## Staphylococcus aureus metK (S-adenosylmethionine synthase)

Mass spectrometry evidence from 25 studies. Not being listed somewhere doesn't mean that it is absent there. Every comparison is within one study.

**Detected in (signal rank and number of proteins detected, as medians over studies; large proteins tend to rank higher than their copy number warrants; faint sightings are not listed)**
cultured cells  no. 250 of 1300 (22 studies, middle half 180 to 300)

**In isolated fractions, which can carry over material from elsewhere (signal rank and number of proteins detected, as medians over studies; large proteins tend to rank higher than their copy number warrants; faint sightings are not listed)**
cultured cells, insoluble fraction  no. 100 of 600 (1 study)
cultured cells, cell surface  no. 140 of 510 (1 study)
cultured cells, culture medium  no. 400 of 1400 (1 study)

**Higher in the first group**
growth on bovine serum vs growth on BHI, in Staphylococcus aureus JE2 (MRSA) cultures grown on agar: 4.7× (n=5)

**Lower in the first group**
crizotinib (0.5x MIC, 2 h) vs untreated, in S. aureus Newman cultured in TSB: 1.7× (n=3)
A549 cell infection environment vs TSB medium, in ciprofloxacin-resistant Staphylococcus aureus (strain NCTC 8325 background): 2.3× (n=3)
A549 cell infection environment vs TSB medium, in ciprofloxacin-sensitive Staphylococcus aureus (strain NCTC 8325 background): 1.6× (n=3)
16 h vs 3 h of growth, in cells of Staphylococcus aureus USA300 LAC grown in TSB: 1.9× (n=4)
6 h vs 3 h of growth, in secreted proteins from Staphylococcus aureus USA300 LAC cultures grown in TSB: 1.9× (n=4)
16 h vs 3 h of growth, in secreted proteins from Staphylococcus aureus USA300 LAC cultures grown in TSB: 3.4× (n=4)
growth in milk vs growth on bovine serum, in Staphylococcus aureus JE2 (MRSA) cultures grown on agar: 2.9× (n=5)